Title: Receptor-type tyrosine-protein phosphatase C (Ptprc), Mus musculus

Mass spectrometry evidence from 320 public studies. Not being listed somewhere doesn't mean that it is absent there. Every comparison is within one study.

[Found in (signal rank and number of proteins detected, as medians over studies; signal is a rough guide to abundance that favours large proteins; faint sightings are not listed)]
lymph node T cells | #36 of 7000 (1 study)
N9 microglia | #41 of 6300 (1 study)
activated CD4+ T cells | #46 of 4600 (2 studies, 46 to 47)
activated splenocytes | #71 of 5000 (1 study)
B cells | #78 of 6000 (3 studies, 64 to 91)
dendritic cells | #24 of 560 (1 study)
CD4+ T cells | #81 of 6100 (9 studies, middle half 74 to 220)
natural killer cells | #74 of 4600 (1 study)
naive CD8+ T cells | #78 of 4700 (2 studies, 51 to 100)
T-cell blasts | #73 of 4100 (1 study)
naive CD4+ T cells | #68 of 3500 (4 studies, 44 to 77)
T cells | #86 of 5100 (4 studies, 32 to 430)
spleen B cells | #94 of 5900 (2 studies, 89 to 98)
spleen T cells | #74 of 3300 (1 study)
Th2 cells | #110 of 7200 (2 studies, 58 to 160)
cytotoxic T cells | #140 of 6600 (5 studies, 64 to 200)
alveolar macrophages | #120 of 4000 (1 study)
splenic CD4+ T cells | #79 of 1700 (1 study)
activated B cells | #180 of 7800 (2 studies, 46 to 320)
bone marrow neutrophils | #130 of 3700 (4 studies, 92 to 190)
spleen | #160 of 6100 (13 studies, middle half 92 to 440)
blood myeloid cells | #160 of 6000 (1 study)
induced regulatory T cells | #130 of 3800 (1 study)
Th17 cells | #150 of 4600 (2 studies, 64 to 240)
CD8+ T cells | #180 of 6500 (15 studies, middle half 150 to 290)
thymus | #200 of 7800 (3 studies, 40 to 310)
Hoxb8-derived neutrophils | #160 of 3900 (1 study)
preosteoclasts | #200 of 5600 (1 study)
liver-recruited macrophages | #210 of 4600 (1 study)
activated T cells | #150 of 2300 (1 study)
synovial fluid | #140 of 2000 (1 study)
spinal cord macrophages | #290 of 8400 (1 study)
peritoneal exudate cells | #220 of 4700 (1 study)
lung neutrophils | #210 of 4000 (2 studies, 150 to 260)
peritoneal mast cells | #250 of 4700 (1 study)
mast cells | #320 of 6600 (1 study)
macrophages | #300 of 5500 (2 studies, 160 to 440)
γδT17 cells | #310 of 6100 (1 study)
dorsal root ganglion macrophages | #180 of 1900 (1 study)
forearm bone | #330 of 6400 (1 study)
calvaria | #280 of 4600 (1 study)
PMJ2-R cells | #80 of 370 (1 study)
Hoxb8-FL cells | #220 of 2600 (1 study)
femur | #330 of 6200 (1 study)
bone marrow monocytes | #280 of 4100 (1 study)
pelvis | #360 of 6100 (1 study)
lineage-negative bone marrow cells | #290 of 4000 (1 study)
blood basophils | #280 of 3700 (1 study)
MutuDC cells | #370 of 6400 (1 study)
splenic red pulp macrophages | #400 of 6400 (1 study)
monocytic MDSCs | #220 of 1900 (1 study)
AML cells | #390 of 5600 (1 study)
J774A.1 cells | #300 of 3200 (2 studies, 190 to 400)
bone marrow inflammatory monocytes | #430 of 6700 (1 study)
myeloid-derived suppressor cells | #98 of 340 (1 study)
marginal zone B cells | #370 of 4900 (1 study)
splenic marginal zone B cells | #380 of 4900 (1 study)
Hoxb8-derived macrophages | #360 of 4300 (1 study)
hepatocellular carcinoma tumor | #200 of 1100 (1 study)
bone marrow-derived macrophages | #360 of 3600 (13 studies, middle half 200 to 400)
bone marrow-derived dendritic cells (Mus musculus with Murine coronavirus) | #310 of 2600 (1 study)
bone marrow pro/pre-B cells | #410 of 4200 (1 study)
IMG microglial cells | #630 of 7700 (2 studies, 570 to 690)
bone marrow myeloid cells | #130 of 300 (1 study)
immortalized bone marrow-derived macrophages | #500 of 4400 (5 studies, 270 to 780)
bone marrow-derived dendritic cells | #420 of 2900 (2 studies, 370 to 470)
hematopoietic stem cells | #660 of 5100 (2 studies, 600 to 710)
BMA3.1A7 cells | #690 of 5500 (1 study)
blood progenitor cells | #850 of 8300 (1 study)
osteoclasts | #580 of 3400 (1 study)
intestinal villus | #330 of 1000 (1 study)
cultured microglia | #870 of 7000 (1 study)
bone marrow-derived macrophages (Mus musculus with Mycobacterium avium) | #480 of 2100 (1 study)
Ba/F3 cells | #740 of 4900 (3 studies, 430 to 1500)
pre-B cells | #610 of 3000 (2 studies, 580 to 640)
gonadal white adipocytes | #1000 of 7600 (1 study)
small intestine epithelium | #800 of 4900 (1 study)
Hoxb8 progenitor cells | #800 of 4800 (1 study)
RAW264.7 cells | #820 of 4900 (5 studies, 520 to 1300)
BV-2 cells | #940 of 6000 (5 studies, 690 to 1500)
J774A.1 cells (Mus musculus with Mycobacterium smegmatis) | #260 of 430 (1 study)
bone marrow | #650 of 2600 (5 studies, 200 to 880)
peritoneal macrophages | #1100 of 6800 (1 study)
jejunum | #1100 of 7600 (2 studies, 830 to 1400)
kidney abscess (Mus musculus with Staphylococcus aureus) | #610 of 2100 (1 study)
RAW264.7 cells (Mus musculus with Streptococcus suis) | #710 of 2800 (1 study)
microglia | #1000 of 5600 (10 studies, middle half 730 to 1200)
immortalized macrophages | #810 of 3400 (2 studies, 470 to 1100)
intestinal dendritic cells | #340 of 580 (1 study)
cecal submucosal edema | #640 of 2100 (1 study)
fetal liver HSPCs | #920 of 3800 (1 study)
hematopoietic progenitor cells | #1300 of 6600 (1 study)
preMegE bone marrow progenitors | #1000 of 4200 (1 study)
back skin dermis | #700 of 1900 (1 study)
diaphragm | #1300 of 6100 (1 study)
sublingual gland | #1000 of 3900 (1 study)
subcutaneous white adipose tissue | #1400 of 6100 (3 studies, 1300 to 2800)
intestinal crypt (Paneth cell-enriched) | #560 of 1000 (1 study)
leukemia stem cells | #1400 of 6100 (2 studies, 640 to 2200)
ileum | #1100 of 3800 (2 studies, 970 to 1300)
lung | #1500 of 5700 (18 studies, middle half 1100 to 2000)
ear dermis | #860 of 2000 (1 study)
bronchoalveolar lavage fluid | #910 of 1900 (2 studies, 700 to 1100)
aortic arch | #900 of 1700 (1 study)
midbrain | #1600 of 5100 (1 study)
visceral adipose tissue | #2100 of 8700 (1 study)
epididymal white adipose tissue | #1800 of 6200 (3 studies, 1200 to 2900)
cortex | #1900 of 6700 (1 study)
subcutaneous adipose tissue | #1900 of 6200 (2 studies, 880 to 2900)
liver sinusoidal endothelial cells | #2000 of 6500 (1 study)
preCFU-E bone marrow progenitors | #1700 of 4400 (1 study)
saliva | #1300 of 2700 (1 study)
abscess interface (Mus musculus with Staphylococcus aureus) | #1200 of 2200 (1 study)
small intestine | #2000 of 6000 (2 studies, 1900 to 2200)
lung tumor | #1800 of 5000 (2 studies, 690 to 3000)
colon epithelial cells | #2200 of 6800 (3 studies, 2000 to 2500)
LSK hematopoietic stem and progenitor cells | #1100 of 1500 (1 study)
pulmonary artery smooth muscle cells | #1300 of 2200 (1 study)
colon | #1900 of 4400 (8 studies, middle half 1500 to 2400)
submandibular gland | #1800 of 3900 (1 study)
neuroblastoma tumor | #2700 of 8200 (2 studies, 2400 to 3000)
pancreatic ductal adenocarcinoma xenograft (Homo sapiens with Mus musculus) | #1600 of 2800 (1 study)
intestine | #2700 of 7600 (3 studies, 1900 to 3500)
colon (Mus musculus with Citrobacter rodentium) | #2200 of 4700 (1 study)
cortical thymic epithelial cells | #1800 of 2900 (1 study)
pancreatic islets | #2200 of 4100 (2 studies, 1400 to 2900)
paw skin | #2900 of 6900 (2 studies, 2700 to 3100)
distal colon | #2700 of 6000 (1 study)
mammary xenograft tumor (Homo sapiens with Mus musculus) | #3200 of 8100 (1 study)
heart | #2800 of 6200 (2 studies, 2600 to 2900)
forebrain | #3200 of 7600 (1 study)
proximal colon | #2900 of 5900 (1 study)
cortical GFP-negative cells | #2400 of 3900 (2 studies, 2000 to 2800)
liver | #3100 of 5900 (35 studies, middle half 2500 to 3500)
skin | #3100 of 5500 (2 studies, 1000 to 5100)
thoracic aorta | #3700 of 7900 (1 study)
adipose tissue | #3400 of 6500 (1 study)
cerebral cortex | #3500 of 6800 (1 study)
testis | #3800 of 7500 (2 studies, 2900 to 4600)
ovary | #3500 of 5900 (1 study)
brown adipose tissue | #3300 of 5300 (3 studies, 2900 to 3700)
brain endothelial cells | #3600 of 6400 (2 studies, 3300 to 4000)
fibroblasts | #4300 of 7900 (1 study)
gonadal adipose tissue | #4000 of 6400 (1 study)
spermatocytes | #4100 of 7000 (1 study)
kidney | #4200 of 7000 (6 studies, 2000 to 4500)
pancreas | #4300 of 7400 (2 studies, 4000 to 4600)
spermatogonia | #4300 of 7300 (1 study)
sciatic nerve | #4400 of 7000 (3 studies, 2200 to 4800)
stomach | #4700 of 7700 (3 studies, 3500 to 4700)
embryonic fibroblasts | #5100 of 8800 (1 study)
large intestine | #4600 of 7300 (1 study)
brain | #5100 of 8800 (2 studies, 4800 to 5400)
intestinal epithelial cells | #4900 of 7300 (1 study)
striatum | #5700 of 8800 (1 study)
glomeruli | #6100 of 9700 (1 study)

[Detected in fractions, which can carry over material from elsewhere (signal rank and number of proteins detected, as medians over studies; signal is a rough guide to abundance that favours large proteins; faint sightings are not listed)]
M1 myeloid leukemia cells, cell surface | #2 of 800 (1 study)
induced regulatory T cells, cell surface | #4 of 2400 (1 study)
T-cell blasts, T-cell immunological synaptosomes | #5 of 3300 (1 study)
T-cell blasts, exosomes | #6 of 3100 (1 study)
cytotoxic T cells, extracellular vesicles | #8 of 1100 (2 studies, 3 to 12)
splenic dendritic cells, plasma membrane | #9 of 1400 (1 study)
spleen, integral membranes | #14 of 2200 (1 study)
T cells, extracellular vesicles | #12 of 620 (1 study)
MH-S cells, extracellular vesicles | #34 of 4300 (1 study)
COPI vesicles | #15 of 560 (1 study)
bone marrow-derived macrophages, phagosomes | #32 of 2100 (1 study)
bone marrow, membranes | #110 of 8500 (1 study)
lung, integral membranes | #120 of 2200 (1 study)
bone marrow-derived dendritic cells, phagosomes | #120 of 2300 (1 study)
splenic dendritic cells, intracellular compartment | #130 of 1500 (1 study)
bone marrow-derived macrophages, extracellular vesicles | #110 of 830 (1 study)
bone marrow neutrophils, neutrophil extracellular traps | #260 of 4600 (1 study)
RAW264.7 cells, phagosomes | #200 of 2800 (1 study)
intestine, integral membranes | #210 of 1900 (1 study)
bone marrow neutrophils, neutrophil extracellular traps (Mus musculus with SFTS virus) | #320 of 4200 (1 study)
J774 macrophages, light membranes | #300 of 3100 (1 study)
lung, extracellular vesicles | #380 of 2600 (1 study)
bone marrow, cytoplasm | #1100 of 7300 (1 study)
gonadal white adipocytes, culture medium | #2000 of 6900 (1 study)

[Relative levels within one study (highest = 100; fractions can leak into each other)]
thymus 100, spleen 86, lung 25
cultured microglia 100, BV-2 cells 36, microglia 18
liver 100, kidney 97, brain 53
spleen 100, bone marrow 73, lung 21, small intestine 17, down to brain 2
paw skin 100, sciatic nerve 43, dorsal root ganglion 26

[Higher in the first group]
obese vs lean mice, ultracentrifugation-isolated AdEVs — adipocyte-derived extracellular vesicles from epididymal white adipose tissue of male C57BL/6J mice, isolated by ultracentrifugation — 2.1x (n=4)
high-fat diet vs normal chow diet — aorta arch of adult male Ldlr-/- mice — quantified only in High-fat diet (n=5)
high-fat diet vs normal chow diet — interscapular brown adipose tissue of mice — 2.3x (n=4)
lysolecithin lesion at 7 dpi vs no injection — corpus callosum of mice — quantified only in 7 dpi (n=4)
lysolecithin lesion at 14 dpi vs no injection — corpus callosum of mice — quantified only in 14 dpi (n=5)
treated vs untreated — distal colon of mice — 2.8x (n=8)
8 weeks high-fat diet vs 8 weeks regular chow — epididymal visceral white adipose tissue of mice — 7.1x (n=5)
4 weeks high-fat diet then 4 weeks chow vs 8 weeks regular chow — epididymal visceral white adipose tissue of mice — 11x (n=5)
RDEB vs wild type, 3-4 weeks old — forepaws of mice — 5.1x (n=3)
medium from Atg7 knockout adipocytes vs medium from wild type adipocytes, both on high-fat diet — medium conditioned for 24 h by gonadal white adipose tissue adipocytes from high-fat-diet-fed mice — 1.6x (n=4)
heterozygous Chchd10 mutant knock-in vs wild type — heart tissue of mice — 1.3x (n=4)
day 4 neutrophils vs day 0 progenitors, control cells — neutrophils differentiated from mouse Hoxb8 cells for 4 days vs mouse Hoxb8 cell-derived progenitors, before differentiation — 6.7x (n=3)
unilateral ureteral obstruction vs sham operation — kidney of adult mice — quantified only in UUO (n=5)
4 weeks vs 1 week of age — kidney of C57BL/6J mice — 1.6x (n=10)
Pkd1nl/nl vs wild type — extracted fraction of kidneys from mice — 7.9x (n=4)
liver-specific Uox knockout vs control — kidney of mice with hepatocyte-specific Uox deletion and control mice — 3.1x (n=6)
AML1-ETO-driven vs MLL-AF9-driven leukemia — leukemia stem cell-enriched GFP+Kit+ bone marrow cells from mice transplanted with LSK cells transduced with an oncogene — 1.6x (n=4)
CDAHFD vs regular chow — liver of mice — 2.2x (n=6)
CCl4 vs olive oil control — liver of male C57BL/6 mice — 1.7x (n=3)
hepatocyte Tsc1 knockout with RagA GTP vs wild type — livers of adult female mice after 24 h fasting — 1.5x (n=4)
advanced NASH (fibrotic) vs normal — liver of mice — 2.8x (n=8)
hepatocyte-specific Atg7 knockout vs control — cytoplasmic fraction of livers from 3-month-old C57BL/6 mice — 3.8x
fast food-mimicking diet vs low-fat diet, both at 22 °C for 24 weeks — liver of adult male mice — 2.8x (n=6)
LPS vs saline control — lung of adult male C57BL/6 mice — 1.8x (n=3)
bleomycin-induced fibrosis at day 28 vs healthy day 0 — lung tissue of mice — 1.6x (n=4)
bleomycin vs saline, in Vcan heterozygous mice — lung tissue of mice — 2.3x (n=3)
bafilomycin A1 vs mock — MutuDC dendritic cell line from mouse — 1.6x (n=3)
rd10 (vehicle-treated) vs normal C57BL/6J — neural retina of mice at postnatal day 18 — 2.7x (n=4)
cerulein-induced acute pancreatitis vs sham — pancreas of mice — 4.1x (n=6)
14-week-old vs 4-week-old females — paw skin (dermis and epidermis) of C57BL/6J mice — 1.6x (n=4)
treated vs untreated — proximal colon of mice — 2.5x (n=8)
IFN-γ activation vs resting — phagosomes isolated from RAW264.7 mouse macrophages — 5.7x (n=3)
Mycobacterium abscessus infection vs uninfected — microvesicles isolated from culture medium of mouse RAW 264.7 macrophages — 1.6x (n=3)
Pkp2 conditional knockout vs control — right ventricle of mice — 2.3x (n=5)
spared nerve injury vs sham surgery, 14 days after — sciatic nerve of 4-week-old male mice — 1.8x (n=6)
imiquimod with vehicle gel vs vehicle gel only — back skin of adult mice — 2.8x (n=6)
4 weeks vs 1 week of age — spleen of C57BL/6J mice — 3.7x (n=10)
smooth muscle-specific LRP1 knockout vs wild type — superior mesenteric artery of 14-week-old mice — quantified only in LRP1 knockout (n=4)
old (20 months) vs young (3 months) — ventricular septum of male C57BL/6J mice — 1.8x (n=5)
high-fat diet vs control diet — visceral white adipose tissue of adult male C57BL/6 mice — 2.5x (n=6)

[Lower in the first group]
LPS + IL-4 stimulation vs naive — primary B cells from mouse lymph nodes, activated in culture — 1.8x (n=3)
activated vs naive — primary B cells from mouse lymph nodes — 1.6x (n=3)
LPS and IL-4 (24 h) vs naive — CD19+ B cells sorted from lymph nodes of adult C57BL/6 mice — 1.6x (n=3)
TLR9 ligand added vs none, in wild-type B cells stimulated with anti-IgM and anti-CD40 — splenic CD23+ B cells from mice, purified and stimulated in vitro — 1.4x (n=4)
TLR9 ligand added vs none, in Rock1 knockout B cells stimulated with anti-IgM and anti-CD40 — splenic CD23+ B cells from mice, purified and stimulated in vitro — 1.4x (n=4)
anti-CD40 + IL-4 (40 h) vs naive — B cells purified from lymph nodes of adult C57BL/6 mice — 2.1x (n=3)
anti-IgM (40 h) vs naive — B cells purified from lymph nodes of adult C57BL/6 mice — 1.5x (n=3)
anti-IgM + anti-CD40 (40 h) vs naive — B cells purified from lymph nodes of adult C57BL/6 mice — 2.1x (n=3)
anti-IgM + anti-CD40 + IL-4 (40 h) vs naive — B cells purified from lymph nodes of adult C57BL/6 mice — 1.8x (n=3)
anti-IgM + IL-4 (40 h) vs naive — B cells purified from lymph nodes of adult C57BL/6 mice — 1.8x (n=3)
Pam3CSK4 (100 ng/mL, 6 h) vs untreated — immortalized bone-marrow-derived macrophages from mice — 3x (n=3)
extracellular Kdo2-lipid A (1 ng/mL, 24 h) vs untreated — immortalized bone-marrow-derived macrophages from mice — 1.8x (n=3)
Pam3CSK4 priming then transfected Kdo2-lipid A vs untreated — immortalized bone-marrow-derived macrophages from mice — 3.1x (n=3)
Pam3CSK4 priming then transfected lipid IVa vs untreated — immortalized bone-marrow-derived macrophages from mice — 2.4x (n=3)
NPLC0393 vs no NPLC0393, both with CCl4 — liver of male C57BL/6 mice — 1.4x (n=3)
4 weeks vs 1 week of age — liver of C57BL/6J mice — 2.3x (n=10)
24 h 2D culture of primary hepatocytes vs whole liver — primary hepatocytes isolated from liver of adult male C57BL/6NTac mice and 2D-cultured vs liver of adult male C57BL/6NTac mice — quantified only in Liver (n=8)
cold (5 °C) vs thermoneutral (30 °C), 3 weeks — subcutaneous white adipose tissue of male C57BL/6J mice — 2.6x (n=5)

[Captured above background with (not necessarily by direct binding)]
BTLA-OST pull-down vs untagged control pull-down, pervanadate for 30 s — anti-Strep-tag affinity purifications from activated CD4+ effector T cells of mice — 12x (n=3)
CD5-OST pull-down vs wild-type control pull-down, not stimulated — Strep-Tactin pull-downs from short-term expanded primary CD4+ T cells of mice — 2.2x (n=3)
CD5-OST pull-down vs wild-type control pull-down, anti-CD3 and anti-CD4 stimulation for 30 s — Strep-Tactin pull-downs from short-term expanded primary CD4+ T cells of mice — 2.2x (n=3)
CD5-OST pull-down vs wild-type control pull-down, anti-CD3 and anti-CD4 stimulation for 120 s — Strep-Tactin pull-downs from short-term expanded primary CD4+ T cells of mice — 2.3x (n=3)
CD2-OST pull-down vs untagged wild-type control, non-stimulated — Strep-Tactin pull-downs from primary CD4+ T cells of mice — 4.8x (n=3)
CD2-OST pull-down vs untagged wild-type control, both after 5 min anti-CD2 stimulation — Strep-Tactin pull-downs from primary CD4+ T cells of mice — 2.9x (n=3)
CD3ζ-OST pull-down vs untagged control, both stimulated with N4 for 30 s — Strep-Tactin pull-downs from short-term expanded OT-I CD8+ T cells of mice — 2.1x (n=3)
lock-HRP conjugate vs unlinked lock and HRP mixture, on pMHC N4 probes — streptavidin pull-downs of biotin-tagged proteins from OT-1 CD8+ T cells on DNA tension probe surfaces presenting pMHC N4 — 3.7x (n=3)

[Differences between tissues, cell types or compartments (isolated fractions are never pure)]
CD11b-high vs CD11b-low precursors, both from control mice — Mus musculus bone marrow monocytes — 1.8x higher (n=4)
cTECs vs mTECs — Mus musculus — 1.4x higher (n=3)
crypt region (Paneth cell-enriched) vs villi — laser-capture microdissected regions of mouse small intestine — 2x lower (n=3)
villi vs crypts, both pair-fed — Mus musculus — 1.5x higher (n=7)
kidney vs brain — Mus musculus — 1.8x higher (n=2)
abscess vs cortex, 4 days post infection — Mus musculus — quantified only in Abscess 4 dpi (n=3)
liver vs brain — Mus musculus — 1.9x higher (n=2)
lung vs kidney — Mus musculus — quantified only in lung (n=3)
lung vs liver, ZT7 — Mus musculus nuclear extract — 4.2x higher (n=3)
lung vs liver, ZT10 — Mus musculus nuclear extract — 2.9x higher (n=3)
preCFU-E vs preMegE, both wild type — Mus musculus — 2.3x lower (n=3)
TIS vs parental cell lysate — Mus musculus T-cell blasts — 22x higher (n=3)
exosomes vs parental cell lysate — Mus musculus T-cell blasts — 28x higher (n=3)
TIS vs parental cell lysate — Mus musculus T-cell blasts — 36x higher (n=3)
exosomes vs parental cell lysate — Mus musculus T-cell blasts — 17x higher (n=3)

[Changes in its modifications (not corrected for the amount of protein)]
K776 ubiquitylation (GlyGly on lysine) (P06800): MuRF1 overexpression vs empty vector control — tibialis anterior muscle of adult C57BL/6 mice electroporated with plasmid — 1.8x higher (n=4)
S1229 phosphorylation (P06800): Ybx1 shRNA knockdown vs non-targeting shRNA — mouse Ba/F3 pro-B cells expressing JAK2 V617F — 3.8x higher (n=4)
S964 phosphorylation (P06800): ruxolitinib and EPO vs EPO alone, wild-type JAK2 — mouse Ba/F3 pro-B cells expressing JAK2 — 1.7x higher (n=4)
T135 O-GalNAc glycosylation (P06800): Galnt3 knockout vs wild type — submandibular gland of six-month-old female mice — 36x lower (n=2)
T140 O-GalNAc glycosylation (P06800): Galnt3 knockout vs wild type — submandibular gland of six-month-old female mice — 7.6x lower (n=2)
Y672 phosphorylation (P06800): TCR stimulation (300 s) vs unstimulated — short-term expanded primary CD4+ T cells from mouse lymph nodes and spleen — 1.6x lower (n=3)